# Gallus gallus APOO – MICOS complex subunit

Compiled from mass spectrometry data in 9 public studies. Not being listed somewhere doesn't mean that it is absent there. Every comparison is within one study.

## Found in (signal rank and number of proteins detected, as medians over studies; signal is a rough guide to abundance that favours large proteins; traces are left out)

* chondrogenic micromass culture — #740 of 5900 (1 study)
* midbrain — #910 of 5800 (1 study)
* liver — #790 of 3300 (2 studies, 620 to 960)
* brain — #1300 of 6300 (1 study)
* breast muscle — #670 of 1300 (1 study)
* DT40 cells — #1800 of 4100 (1 study)

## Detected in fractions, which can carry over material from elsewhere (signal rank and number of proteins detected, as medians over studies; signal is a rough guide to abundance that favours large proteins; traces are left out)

* pectoralis major muscle, sarcoplasmic reticulum — #440 of 1700 (1 study)

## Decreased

* day 6 vs day 1 of chondrogenic culture, in chondrogenic micromass cultures from chicken embryonic limb bud chondroprogenitor cells: 4.6-fold (n=3)

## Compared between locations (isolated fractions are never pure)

* migrasomes (trypsin) vs cell body, in Gallus gallus embryo cells: 1.6-fold higher (n=2)